Homo sapiens A8K4H1, cDNA FLJ78268 highly similar to Homo sapiens fusion (involved in t(12

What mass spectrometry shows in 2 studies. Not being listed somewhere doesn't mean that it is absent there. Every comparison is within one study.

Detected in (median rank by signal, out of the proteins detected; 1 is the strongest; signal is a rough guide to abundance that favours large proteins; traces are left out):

gingival fibroblasts (Homo sapiens with Human alphaherpesvirus 1)  no. 600 of 5200 (1 study)

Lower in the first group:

day 12 of hepatogenic differentiation vs day 0 undifferentiated, in human induced pluripotent stem cells undergoing hepatogenic differentiation: 2.5× (n=4)
day 12 of HC3X differentiation vs day 0 undifferentiated, in human induced pluripotent stem cells undergoing hepatogenic differentiation: 2.9× (n=4)
day 20 of HC3X differentiation vs day 0 undifferentiated, in human induced pluripotent stem cells undergoing hepatogenic differentiation: 4.6× (n=4)